**Saccharomyces cerevisiae RPC37 (DNA-directed RNA polymerase III subunit RPC5) [P36121]**

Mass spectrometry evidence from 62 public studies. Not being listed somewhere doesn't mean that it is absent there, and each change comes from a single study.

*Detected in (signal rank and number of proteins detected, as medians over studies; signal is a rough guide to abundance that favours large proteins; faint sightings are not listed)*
- cultured cells: no. 1700 of 3500 (54 studies, middle half 1300 to 1900)
- colonies: no. 1500 of 2500 (1 study)

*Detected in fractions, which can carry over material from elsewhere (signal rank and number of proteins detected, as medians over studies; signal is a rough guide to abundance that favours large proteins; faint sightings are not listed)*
- cultured cells, nucleus: no. 790 of 3400 (1 study)
- cultured cells, chromatin: no. 1000 of 4300 (2 studies, 700 to 1300)

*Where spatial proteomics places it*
- nucleus: yeast cells

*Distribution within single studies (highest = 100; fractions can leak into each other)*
- fractions of cultured cells: 50 kDa filter retentate 100, 100 kDa filter retentate 69, 30 kDa filter retentate 29
- fractions of cultured cells: 24,000 g pellet 100, 78,000 g pellet 99, 12,000 g pellet 79, 6,000 g pellet 61, down to 3,000 g pellet 46

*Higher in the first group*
- nitrogen limitation (C/N 50) vs carbon limitation — Saccharomyces cerevisiae chemostat cultures at dilution rate 0.2 per hour — 1.6x (n=2)
- 2 h recovery vs YPE growth, wild type — Saccharomyces cerevisiae cells — 1.6x (n=3)

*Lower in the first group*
- tunicamycin (4 h) vs untreated — wild-type Saccharomyces cerevisiae cells grown in SCD medium — 2x (n=4)
- Zeocin vs untreated, in wild-type cells — chromatin fraction of alpha-factor G1-arrested Saccharomyces cerevisiae cells — 2.7x (n=3)
- 37 °C for 60 min vs 25 °C, Hsf1-depleted Msn2/4-deleted cells — Saccharomyces cerevisiae cells — 2.6x (n=3)
- Hsf1 depletion with Msn2/Msn4 deletion vs wild type, at 37 °C for 60 min — Saccharomyces cerevisiae cells — 2.7x (n=3)
- 2 ug/ml tunicamycin (3 h) vs untreated — whole-cell homogenate of Saccharomyces cerevisiae (strain SSY122) cells grown in SCD medium — 1.6x (n=3)

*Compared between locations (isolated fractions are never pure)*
- Elo3-isolated ER membranes vs whole cell lysate — Saccharomyces cerevisiae cells expressing Elo3 bait grown in SCD complete medium — 12x lower (n=3)
- Rtn1-isolated ER membranes vs whole cell lysate — Saccharomyces cerevisiae cells expressing Rtn1 bait grown in SCD complete medium — 8.6x lower (n=3)

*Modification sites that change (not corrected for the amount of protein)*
- T18 phosphorylation (P36121): nocodazole mitotic arrest (90 min) vs early S-phase (30 min) after release from G1 — W303 Saccharomyces cerevisiae cells synchronized in G1 with alpha factor and released — 2.7x higher (n=3)